**Oryza sativa Os03g0241900 protein (Os03g0241900)**

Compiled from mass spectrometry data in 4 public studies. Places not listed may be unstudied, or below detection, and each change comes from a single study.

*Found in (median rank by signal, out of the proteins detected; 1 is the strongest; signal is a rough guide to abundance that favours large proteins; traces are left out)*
seed  rank 2100 of 6000 (1 study)
seedling  rank 1900 of 4200 (1 study)
leaf  rank 5200 of 8900 (2 studies, 3600 to 6800)

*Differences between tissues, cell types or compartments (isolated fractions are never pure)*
seed vs leaf, in Oryza sativa: 8.2-fold higher (n=3)